## Lipid species in cultured human osteosarcoma cell lines

Osteosarcoma is a bone-forming malignancy most common in adolescents. Cell lines of this cancer were grown untreated in various serum-containing media, after which lipids were extracted with isopropanol and a predefined set of lipid species was measured by targeted LC-MS.

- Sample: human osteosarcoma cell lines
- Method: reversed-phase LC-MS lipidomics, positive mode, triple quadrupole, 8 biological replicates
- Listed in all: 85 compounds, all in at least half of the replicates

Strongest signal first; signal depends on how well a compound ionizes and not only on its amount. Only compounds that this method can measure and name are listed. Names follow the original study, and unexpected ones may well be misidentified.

- PC 34:1
- PC 32:1
- PC 36:2
- PC 34:2
- SM 34:1;O2
- SM 40:1;O2
- PC 36:1
- SM with a 24:1 acyl chain
- PC 36:4
- PC 32:0
- SM with a 22:1 acyl chain [detected in 7 of 8]
- PC 38:5
- PC 36:3
- PC 38:4
- SM 34:2;O2
- PC 32:2
- PC 38:6
- PC 38:2
- CE 18:1
- LPC 16:0
- LPC 20:3 [detected in 7 of 8]
- LPC 18:0
- SM with a 14:0 acyl chain
- TG 52:2
- CE 20:4
- PC 34:3
- SM with a 24:0 acyl chain [detected in 5 of 8]
- LPC 20:4
- TG 50:1
- CE 18:2
- CE 22:6
- LPC 18:1
- TG 54:3
- TG 50:2
- TG 52:3
- PC 34:4 [detected in 7 of 8]
- TG 56:8 [detected in 7 of 8]
- TG 52:1 [detected in 7 of 8]
- SM with a 18:1 acyl chain
- SM with a 18:0 acyl chain
- CE 16:1
- TG 54:2
- TG 54:4
- LPE 22:6
- PC 40:6 [detected in 6 of 8]
- DG 34:1
- CE 20:3
- LPE 18:0
- CE 16:0
- TG 54:6 [detected in 7 of 8]
- DG 36:1
- TG 48:2
- CE 20:5
- TG 48:1 [detected in 6 of 8]
- TG 56:5 [detected in 7 of 8]
- DG 34:2
- TG 56:6 [detected in 5 of 8]
- TG 50:3
- TG 52:4
- TG 48:0 [detected in 6 of 8]
- TG 56:3 [detected in 7 of 8]
- TG 54:5
- LPC 22:6
- LPE 18:1 [detected in 7 of 8]
- TG 56:7 [detected in 6 of 8]
- TG 50:0 [detected in 6 of 8]
- TG 54:7 [detected in 6 of 8]
- TG 56:4 [detected in 7 of 8]
- DG 36:2
- CE 18:0 [detected in 7 of 8]
- TG 58:7
- TG 46:0 [detected in 6 of 8]
- CE 18:3 [detected in 7 of 8]
- LPE 16:0
- LPC 16:1 [detected in 7 of 8]
- TG 58:6 [detected in 6 of 8]
- TG 46:1 [detected in 5 of 8]
- TG 52:5 [detected in 5 of 8]
- TG 54:1 [detected in 6 of 8]
- LPE 20:4 [detected in 4 of 8]
- TG 56:2 [detected in 6 of 8]
- TG 58:8 [detected in 4 of 8]
- CE 14:0 [detected in 7 of 8]
- LPC 18:2 [detected in 5 of 8]
- TG 48:3 [detected in 4 of 8]

Membrane lipids dominate, led by PC 34:1, PC 32:1 and PC 36:2, with SM 34:1;O2 the strongest sphingomyelin. Signal in this kind of assay also depends on each class's ionization efficiency.